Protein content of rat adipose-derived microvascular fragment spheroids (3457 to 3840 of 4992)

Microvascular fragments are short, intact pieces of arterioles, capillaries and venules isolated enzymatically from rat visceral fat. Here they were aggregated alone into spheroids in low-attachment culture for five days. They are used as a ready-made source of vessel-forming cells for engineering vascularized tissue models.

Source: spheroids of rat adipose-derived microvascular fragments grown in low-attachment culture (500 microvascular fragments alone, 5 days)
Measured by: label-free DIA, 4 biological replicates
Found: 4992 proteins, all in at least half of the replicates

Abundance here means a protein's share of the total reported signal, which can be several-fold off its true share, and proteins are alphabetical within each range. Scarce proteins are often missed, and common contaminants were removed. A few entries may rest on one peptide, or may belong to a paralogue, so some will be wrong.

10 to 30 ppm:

| gene name | name |
| --- | --- |
| AABR07008608.1 | Ceroid-lipofuscinosis neuronal protein 5 |
| Aak1 | AP2-associated protein kinase 1 |
| Abca1 | ATP binding cassette subfamily A member 1 |
| Abcc4 | ATP-binding cassette subfamily C member 4 |
| Acbd5 | Acyl-CoA-binding domain-containing protein 5 |
| Actr1b | Actin related protein 1B |
| Acy3 | N-acyl-aromatic-L-amino acid amidohydrolase (carboxylate-forming) |
| Adprm | Manganese-dependent ADP-ribose/CDP-alcohol diphosphatase |
| Afg3l1 | AFG3(ATPase family gene 3)-like 1 (S. cerevisiae) |
| Agpat2 | 1-acyl-sn-glycerol-3-phosphate acyltransferase |
| Ap1s2 | AP complex subunit sigma |
| Aqr | RNA helicase aquarius |
| Arl6 | ADP-ribosylation factor-like protein 6 |
| Armt1 | Damage-control phosphatase ARMT1 |
| Arpc1a | Actin-related protein 2/3 complex subunit 1A |
| Atg7 | Ubiquitin-like modifier-activating enzyme ATG7 |
| Atp2b2 | Plasma membrane calcium-transporting ATPase 2 |
| Atpaf2 | ATP synthase mitochondrial F1 complex assembly factor 2 |
| Babam2 | BRISC and BRCA1-A complex member 2 |
| Bag2 | BAG cochaperone 2 |
| Baiap2 | BAR/IMD domain-containing adapter protein 2 |
| Bche | Carboxylic ester hydrolase |
| Bloc1s3 | Biogenesis of lysosome-related organelles complex 1 subunit 3 |
| Bloc1s5 | Biogenesis of lysosome-related organelles complex 1 subunit 5 |
| Bsdc1 | BSD domain containing 1 |
| C1galt1c1 | C1GALT1-specific chaperone 1 |
| Cars2 | cysteine--tRNA ligase |
| Cc2d1b | Coiled-coil and C2 domain-containing protein 1B |
| Ccdc51 | Mitochondrial potassium channel |
| Ccdc97 | Coiled-coil domain containing 97 |
| Cdc42ep4 | CDC42 effector protein 4 |
| Chchd10 | Coiled-coil-helix-coiled-coil-helix domain containing 10 |
| Chid1 | Chitinase domain-containing protein 1 |
| Chmp2b | Charged multivesicular body protein 2B |
| Chst12 | Carbohydrate sulfotransferase |
| Clcc1 | Chloride channel CLIC-like protein 1 |
| Cog3 | Conserved oligomeric Golgi complex subunit 3 |
| Col2a1 | Collagen alpha-1(II) chain |
| Coq8b | Atypical kinase COQ8B, mitochondrial |
| Cpne2 | Copine 2 |
| Cps1 | Carbamoyl-phosphate synthase [ammonia], mitochondrial |
| Ctss | Cathepsin S |
| Cul4a | Cullin 4A |
| Cyth2 | Cytohesin-2 |
| Dap3 | Death associated protein 3 |
| Dars2 | Aspartate--tRNA ligase, mitochondrial |
| Dhcr7 | 7-dehydrocholesterol reductase |
| Dhx30 | ATP-dependent RNA helicase DHX30 |
| Dhx9 | RNA helicase |
| Dkc1 | H/ACA ribonucleoprotein complex subunit DKC1 |
| Dnajc2 | DnaJ homolog subfamily C member 2 |
| Dram2 | DNA damage-regulated autophagy modulator protein 2 |
| Dysf | Dysferlin |
| Ecscr | Endothelial cell surface expressed chemotaxis and apoptosis regulator |
| Ecsit | Evolutionarily conserved signaling intermediate in Toll pathway, mitochondrial |
| Enpp2 | Autotaxin |
| Ep300 | histone acetyltransferase |
| Erlin1 | Erlin |
| Ero1b | Endoplasmic reticulum oxidoreductase 1 beta |
| Exoc4 | Exocyst complex component 4 |
| Exoc8 | Exocyst complex component 8 |
| Exog | Exo/endonuclease G |
| Exosc9 | Exosome complex component RRP45 |
| Fcn1 | Ficolin-1 |
| Fgf7 | Fibroblast growth factor 7 |
| Fhod1 | Formin homology 2 domain containing 1 |
| Fkbp14 | peptidylprolyl isomerase |
| Flot2 | Flotillin-2 |
| Fntb | Protein farnesyltransferase subunit beta |
| Fto | Alpha-ketoglutarate-dependent dioxygenase FTO |
| Gadd45gip1 | Large ribosomal subunit protein mL64 |
| Gatad2b | GATA zinc finger domain containing 2B |
| Gnpda2 | Glucosamine-6-phosphate isomerase |
| Golga7 | Golgin subfamily A member 7 |
| Gtf2b | Transcription initiation factor IIB |
| Gtf2f1 | General transcription factor IIF subunit 1 |
| Hbs1l | HBS1-like protein |
| Hdhd5 | Haloacid dehalogenase like hydrolase domain containing 5 |
| Heatr3 | HEAT repeat containing 3 |
| Hectd1 | E3 ubiquitin-protein ligase |
| Hint3 | Adenosine 5'-monophosphoramidase HINT3 |
| Hp1bp3 | Heterochromatin protein 1-binding protein 3 |
| Hras | GTPase HRas |
| Hspbp1 | Hsp70-binding protein 1 |
| Htra3 | Serine protease HTRA3 |
| Ids | Iduronate 2-sulfatase |
| Il1a | Interleukin-1 alpha |
| Ipo8 | Importin 8 |
| Isoc2 | Isochorismatase domain-containing protein 2 |
| Jam3 | Junctional adhesion molecule C |
| Jph2 | Junctophilin-2 |
| Jun | Transcription factor Jun |
| Jund | Transcription factor JunD |
| Kbtbd2 | Kelch repeat and BTB domain containing 2 |
| Klc4 | Kinesin light chain 4 |
| Krt19 | Keratin, type I cytoskeletal 19 |
| Lif | Leukemia inhibitory factor |
| Lipa | Lysosomal acid lipase/cholesteryl ester hydrolase |
| Lrrc40 | Leucine rich repeat containing 40 |
| Lrrc8d | Volume-regulated anion channel subunit LRRC8D |
| Lyrm7 | Complex III assembly factor LYRM7 |
| Man2a1 | Alpha-mannosidase 2 |
| Map1 | T-kininogen 1 |
| Mcm3 | DNA replication licensing factor MCM3 |
| Mcm4 | DNA replication licensing factor MCM4 |
| Mcub | Calcium uniporter regulatory subunit MCUb |
| Mecp2 | Methyl-CpG-binding protein 2 |
| Mgarp | Mitochondria-localized glutamic acid-rich protein |
| Mgat2 | Alpha-1,6-mannosyl-glycoprotein 2-beta-N-acetylglucosaminyltransferase |
| Minpp1 | Multiple inositol polyphosphate phosphatase 1 |
| Mnat1 | CDK-activating kinase assembly factor MAT1 |
| Mov10 | RNA helicase |
| Mrpl24 | Large ribosomal subunit protein uL24m |
| Mrpl3 | Large ribosomal subunit protein uL3m |
| Mrps18b | 28S ribosomal protein S18b, mitochondrial |
| Mrps2 | Mitochondrial ribosomal protein S2 |
| Mrps31 | Small ribosomal subunit protein mS31 |
| Mt-co3 | Cytochrome c oxidase subunit 3 |
| Mt-cyb | Cytochrome b |
| Mtmr6 | Phosphatidylinositol-3,5-bisphosphate 3-phosphatase MTMR6 |
| Nccrp1 | NCCRP1, F-box associated domain containing |
| Ndufb11 | NADH dehydrogenase [ubiquinone] 1 beta subcomplex subunit 11, mitochondrial |
| Ndufs5 | NADH dehydrogenase [ubiquinone] iron-sulfur protein 5 |
| Nelfb | Negative elongation factor complex member B |
| Notch2 | Neurogenic locus notch homolog protein 2 |
| Nubp1 | Cytosolic Fe-S cluster assembly factor NUBP1 |
| Oxa1l | OXA1L, mitochondrial inner membrane protein |
| Oxsm | 3-oxoacyl-[acyl-carrier-protein] synthase, mitochondrial |
| Parp14 | Poly [ADP-ribose] polymerase |
| Pbx1 | PBX homeobox 1 |
| Pdpr | Pyruvate dehydrogenase phosphatase regulatory subunit |
| Pds5b | Sister chromatid cohesion protein PDS5 homolog B |
| Pelp1 | Proline-, glutamic acid- and leucine-rich protein 1 |
| Pglyrp2 | Peptidoglycan recognition protein 2 |
| Pi4ka | Phosphatidylinositol 4-kinase alpha |
| Piezo1 | Piezo-type mechanosensitive ion channel component 1 |
| Pik3r1 | Phosphatidylinositol 3-kinase regulatory subunit alpha |
| Pik3r4 | Phosphoinositide 3-kinase regulatory subunit 4 |
| Pin1 | Peptidylprolyl cis/trans isomerase, NIMA-interacting 1 |
| Pkig | cAMP-dependent protein kinase inhibitor gamma |
| Pltp | Phospholipid transfer protein |
| Pml | PML nuclear body scaffold |
| Polr2b | DNA-directed RNA polymerase subunit beta |
| Polr3e | RNA polymerase III subunit E |
| Ppat | Amidophosphoribosyltransferase |
| Ppcs | Phosphopantothenoylcysteine synthetase |
| Ppfia1 | PTPRF interacting protein alpha 1 |
| Ppp1r8 | Protein phosphatase 1, regulatory subunit 8 |
| Ppwd1 | Peptidylprolyl isomerase domain and WD repeat containing 1 |
| Prrc2a | Protein PRRC2A |
| Psip1 | PC4 and SFRS1-interacting protein |
| Psmg2 | Proteasome assembly chaperone 2 |
| Pten | Phosphatidylinositol 3,4,5-trisphosphate 3-phosphatase and dual-specificity protein phosphatase PTEN |
| Ptpn2 | Tyrosine-protein phosphatase non-receptor type 2 |
| Ptpra | Receptor-type tyrosine-protein phosphatase alpha |
| Q642A4 | UPF0598 protein C8orf82 homolog |
| Rab24 | Max dimerization protein 3 |
| Rab34 | Ras-related protein Rab-34 |
| Rabac1 | Prenylated Rab acceptor protein 1 |
| Rabggtb | Geranylgeranyl transferase type-2 subunit beta |
| Relb | RELB proto-oncogene, NF-kB subunit |
| Rilpl1 | RILP-like protein 1 |
| Rnase4 | Ribonuclease 4 |
| Rnf14 | RBR-type E3 ubiquitin transferase |
| Rnf2 | E3 ubiquitin-protein ligase RING2 |
| Rpl22l1 | Ribosomal protein L22 like 1 |
| Rufy3 | Protein RUFY3 |
| Sdc1 | Syndecan-1 |
| Sec11c | Signal peptidase complex catalytic subunit SEC11C |
| Selenom | Selenoprotein M |
| Selenos | Selenoprotein S |
| Septin10 | Septin-10 |
| Sirt5 | NAD-dependent protein deacylase sirtuin-5, mitochondrial |
| Slc7a5 | Large neutral amino acids transporter small subunit 1 |
| Slfn13 | Schlafen family member 13 |
| Smpdl3b | Acid sphingomyelinase-like phosphodiesterase |
| Stat5a | Signal transducer and activator of transcription 5A |
| Stn1 | CST complex subunit STN1 |
| Strip1 | Striatin interacting protein 1 |
| Stx18 | Syntaxin-18 |
| Supt16h | FACT complex subunit |
| Supt6h | Transcription elongation factor spt6 |
| Synpo | Synaptopodin |
| Tacc1 | Transforming, acidic coiled-coil containing protein 1 |
| Tbc1d10a | TBC1 domain family, member 10a |
| Tbc1d13 | TBC1 domain family, member 13 |
| Tbc1d17 | TBC1 domain family, member 17 |
| Tbc1d8b | TBC1 domain family member 8B |
| Thg1l | Probable tRNA(His) guanylyltransferase |
| Tifa | TRAF-interacting protein with FHA domain-containing protein A |
| Tmem119 | Transmembrane protein 119 |
| Tmem63a | Transmembrane protein 63a |
| Trex1 | exodeoxyribonuclease III |
| Trim32 | RING-type E3 ubiquitin transferase |
| Tsen34 | tRNA-splicing endonuclease subunit Sen34 |
| Tspan13 | Tetraspanin-13 |
| Tst | Thiosulfate sulfurtransferase |
| Ttc38 | Tetratricopeptide repeat protein 38 |
| Ttyh2 | Protein tweety homolog |
| Txndc9 | Thioredoxin domain-containing protein 9 |
| Uckl1 | Uridine-cytidine kinase |
| Uhrf2 | E3 ubiquitin-protein ligase UHRF |
| Usp10 | Ubiquitin carboxyl-terminal hydrolase 10 |
| Usp4 | Ubiquitin carboxyl-terminal hydrolase 4 |
| Vamp2 | Vesicle-associated membrane protein 2 |
| Wdfy1 | WD repeat and FYVE domain containing 1 |
| Wdr11 | WD repeat domain 11 |
| Wdr41 | WD repeat domain 41 |
| Wdr6 | tRNA (34-2'-O)-methyltransferase regulator WDR6 |
| Wdr82 | WD repeat domain 82 |
| Wdr91 | WD repeat-containing protein 91 |
| Zdhhc20 | Palmitoyltransferase |
| Zmiz1 | Zinc finger, MIZ-type containing 1 |

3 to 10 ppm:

| symbol | protein name |
| --- | --- |
| Abhd10 | Palmitoyl-protein thioesterase ABHD10, mitochondrial |
| Ace | Angiotensin-converting enzyme |
| Afdn | Afadin |
| Agap3 | ArfGAP with GTPase domain, ankyrin repeat and PH domain 3 |
| Agpat5 | 1-acylglycerol-3-phosphate O-acyltransferase 5 |
| Akt2 | RAC-beta serine/threonine-protein kinase |
| Alox15 | Polyunsaturated fatty acid lipoxygenase ALOX15 |
| Amy2 | Pancreatic alpha-amylase |
| Arap1 | ArfGAP with RhoGAP domain, ankyrin repeat and PH domain 1 |
| Arpin | Arpin |
| Atp2b4 | Plasma membrane calcium-transporting ATPase 4 |
| Bach1 | BTB domain and CNC homolog 1 |
| Becn1 | Beclin-1 |
| Bicd2 | BICD cargo adaptor 2 |
| Bloc1s1 | Biogenesis of lysosome-related organelles complex 1 subunit 1 |
| Bmp1 | Metalloendopeptidase |
| Bmp2k | BMP-2 inducible kinase |
| Card19 | Caspase recruitment domain family, member 19 |
| Casp7 | Caspase 7 |
| Cblb | E3 ubiquitin-protein ligase CBL-B |
| Ccn3 | CCN family member 3 |
| Cd2bp2 | Cd2 (cytoplasmic tail) binding protein 2 |
| Cd40 | Tumor necrosis factor receptor superfamily member 5 |
| Chm | Rab proteins geranylgeranyltransferase component A 1 |
| Chst2 | Sulfotransferase |
| Clasp1 | Cytoplasmic linker associated protein 1 |
| Clu | Clusterin |
| Cmas | N-acylneuraminate cytidylyltransferase |
| Cmip | C-Maf-inducing protein |
| Cnot7 | poly(A)-specific ribonuclease |
| Cog6 | Conserved oligomeric Golgi complex subunit 6 |
| Cpeb4 | Cytoplasmic polyadenylation element binding protein 4 |
| Cxcl16 | C-X-C motif chemokine 16 |
| Cyb5r4 | Cytochrome b5 reductase 4 |
| Cyp4f5 | Cytochrome P450 4F5 |
| D2hgdh | D-2-hydroxyglutarate dehydrogenase, mitochondrial |
| Dchs1 | Protocadherin-16 |
| Dhrsx | Dehydrogenase/reductase X-linked |
| Dock5 | Dedicator of cytokinesis 5 |
| Dpp8 | Dipeptidylpeptidase 8 |
| Dpt | Dermatopontin |
| Dtd1 | D-aminoacyl-tRNA deacylase |
| Edem3 | alpha-1,2-Mannosidase |
| Eef1akmt1 | EEF1A lysine methyltransferase 1 |
| Efemp1 | EGF-containing fibulin-like extracellular matrix protein 1 |
| Elmo2 | Engulfment and cell motility 2 |
| Enpp5 | Ectonucleotide pyrophosphatase/phosphodiesterase family member 5 |
| Ermp1 | Endoplasmic reticulum metallopeptidase 1 |
| Exoc5 | Exocyst complex component 5 |
| Exoc7 | Exocyst complex component 7 |
| Eya3 | Eyes absent homolog |
| Fam241a | Family with sequence similarity 241 member A |
| Fap | Fibroblast activation protein, alpha |
| Fdx2 | Ferredoxin 2 |
| Fmnl3 | Formin-like 3 |
| Frmd8 | FERM domain-containing protein 8 |
| Fut11 | GDP-fucose protein O-fucosyltransferase 4 |
| Ginm1 | Glycoprotein integral membrane 1 |
| Glrx2 | Glutaredoxin-2, mitochondrial |
| Golim4 | Golgi integral membrane protein 4 |
| Gskip | GSK3B-interacting protein |
| Gtf2e1 | General transcription factor IIE subunit 1 |
| Hacd2 | Very-long-chain (3R)-3-hydroxyacyl-CoA dehydratase |
| Hacl1 | 2-hydroxyacyl-CoA lyase 1 |
| Hax1 | HCLS1-associated protein X-1 |
| Hdac6 | Histone deacetylase 6 |
| Hgfac | HGF activator |
| Hip1 | Huntingtin interacting protein 1 |
| Hspa12b | Heat shock protein family A (Hsp70) member 12B |
| Idi1 | Isopentenyl-diphosphate Delta-isomerase 1 |
| Irak3 | Interleukin-1 receptor-associated kinase 3 |
| Kctd5 | BTB/POZ domain-containing protein KCTD5 |
| Kpna1 | Importin subunit alpha-5 |
| Lats2 | Large tumor suppressor kinase 2 |
| Ldaf1 | Lipid droplet assembly factor 1 |
| Limd1 | LIM domain-containing protein 1 |
| Lman2l | Lectin, mannose-binding 2-like |
| Lrmda | Leucine rich melanocyte differentiation associated |
| Lrrc8a | Volume-regulated anion channel subunit LRRC8A |
| Lsm14b | LSM family member 14B |
| Lyn | Tyrosine-protein kinase Lyn |
| Lztfl1 | Leucine zipper transcription factor-like protein 1 |
| Mcm5 | DNA replication licensing factor MCM5 |
| Mcur1 | Mitochondrial calcium uniporter regulator 1 |
| Mrfap1 | MORF4 family-associated protein 1 |
| Mrpl42 | Large ribosomal subunit protein mL42 |
| Mrpl44 | Mitochondrial ribosomal protein L44 |
| Mrps14 | Mitochondrial ribosomal protein S14 |
| Mrps16 | Mitochondrial ribosomal protein S16 |
| Mrps7 | Small ribosomal subunit protein uS7m |
| Mrto4 | Ribosome assembly factor mrt4 |
| Msr1 | Macrophage scavenger receptor 1 |
| Mta1 | Metastasis-associated protein MTA1 |
| Myo1g | Myosin IG |
| Nagpa | N-acetylglucosamine-1-phosphodiester alpha-N-acetylglucosaminidase |
| Naprt | Nicotinate phosphoribosyltransferase |
| Ndufa9 | NADH dehydrogenase [ubiquinone] 1 alpha subcomplex subunit 9, mitochondrial |
| Ndufs8 | NADH dehydrogenase [ubiquinone] iron-sulfur protein 8, mitochondrial |
| Nfatc4 | Nuclear factor of activated T-cells, cytoplasmic 4 |
| Nub1 | Negative regulator of ubiquitin-like proteins 1 |
| Nxf1 | Nuclear RNA export factor 1 |
| Nxn | Nucleoredoxin |
| Ociad2 | OCIA domain containing 2 |
| Osbpl2 | Oxysterol-binding protein |
| Otulin | ubiquitinyl hydrolase 1 |
| P3h4 | Endoplasmic reticulum protein SC65 |
| Pacc1 | Proton-activated chloride channel |
| Pex3 | Peroxisomal biogenesis factor 3 |
| Pgm2l1 | Phosphoglucomutase 2-like 1 |
| Pgs1 | CDP-diacylglycerol--glycerol-3-phosphate 3-phosphatidyltransferase |
| Pigu | GPI-anchor transamidase component PIGU |
| Pkn2 | Serine/threonine-protein kinase N2 |
| Pmm1 | Phosphomannomutase |
| Pnkp | Polynucleotide kinase 3'-phosphatase |
| Poldip3 | DNA polymerase delta interacting protein 3 |
| Pon3 | Serum paraoxonase/lactonase 3 |
| Ppie | Peptidyl-prolyl cis-trans isomerase E |
| Ppp2r1b | Serine/threonine-protein phosphatase 2A 65 kDa regulatory subunit A beta isoform |
| Ppp6r2 | Protein phosphatase 6, regulatory subunit 2 |
| Prelp | Prolargin |
| Prkg1 | cGMP-dependent protein kinase |
| Prorsd1 | PrdX deacylase domain-containing protein 1 |
| Prpsap2 | Phosphoribosyl pyrophosphate synthase-associated protein 2 |
| Psen2 | Presenilin-2 |
| Ptk2 | Focal adhesion kinase 1 |
| Pygo2 | Pygopus family PHD finger 2 |
| Qtrt2 | Queuine tRNA-ribosyltransferase accessory subunit 2 |
| Rab11fip1 | Rab11 family-interacting protein 1 |
| Rabgef1 | RAB guanine nucleotide exchange factor 1 |
| Raly | RALY heterogeneous nuclear ribonucleoprotein |
| Ranbp10 | RAN binding protein 10 |
| Reep4 | Receptor expression-enhancing protein 4 |
| Rfk | riboflavin kinase |
| Rhbg | Ammonium transporter Rh type B |
| Rpa1 | Replication protein A subunit |
| Rpp30 | Ribonuclease P/MRP subunit p30 |
| Rptor | Regulatory associated protein of MTOR, complex 1 |
| Selenon | Selenoprotein N |
| Serpine2 | Glia-derived nexin |
| Setd3 | Actin-histidine N-methyltransferase |
| Setd7 | Histone-lysine N-methyltransferase SETD7 |
| Shoc2 | Leucine-rich repeat protein SHOC-2 |
| Sirpa | Tyrosine-protein phosphatase non-receptor type substrate 1 |
| Slc35e1 | Solute carrier family 35 member E1 |
| Slc7a1 | High affinity cationic amino acid transporter 1 |
| Slc9a6 | Sodium/hydrogen exchanger 6 |
| Smap1 | Small ArfGAP 1 |
| Smu1 | WD40 repeat-containing protein SMU1 |
| Spg7 | Mitochondrial inner membrane m-AAA protease component paraplegin |
| Steap4 | Metalloreductase STEAP4 |
| Ston1 | Stonin-1 |
| Stx3 | Syntaxin-3 |
| Sypl2 | Mitsugumin29 |
| Thbs4 | Thrombospondin-4 |
| Thnsl2 | Threonine synthase-like 2 |
| Thumpd3 | THUMP domain containing 3 |
| Timm10b | Mitochondrial import inner membrane translocase subunit Tim10 B |
| Tjp1 | Tight junction protein ZO-1 |
| Tnfaip2 | TNF alpha induced protein 2 |
| Tpcn1 | Two pore calcium channel protein 1 |
| Trip12 | E3 ubiquitin-protein ligase TRIP12 |
| Trip4 | Thyroid hormone receptor interactor 4 |
| Ttc7a | Tetratricopeptide repeat domain 7A |
| Ttyh3 | Protein tweety homolog |
| Tubgcp2 | Gamma-tubulin complex component |
| Ube3a | Ubiquitin-protein ligase E3A |
| Uprt | Uracil phosphoribosyltransferase homolog |
| Vasn | Vasorin |
| Vps51 | Vacuolar protein sorting-associated protein 51 homolog |
| Vrk1 | VRK serine/threonine kinase 1 |
| Zdhhc5 | Palmitoyltransferase ZDHHC5 |